Glycine max LOC100791779 – Cytochrome b5 heme-binding domain-containing protein [I1LDS8]

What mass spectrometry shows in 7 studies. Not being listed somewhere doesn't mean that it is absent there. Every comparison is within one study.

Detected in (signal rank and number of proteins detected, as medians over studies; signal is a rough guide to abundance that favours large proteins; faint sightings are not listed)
- radicle | no. 580 of 3100 (1 study)
- root | no. 820 of 5500 (1 study)
- tofu | no. 500 of 1300 (1 study)
- alternative protein food | no. 1000 of 4300 (1 study)
- miso (microbial community with Glycine max) | no. 760 of 1200 (1 study)
- seed | no. 1500 of 3500 (1 study)
- leaf | no. 1900 of 4500 (2 studies, 1200 to 2600)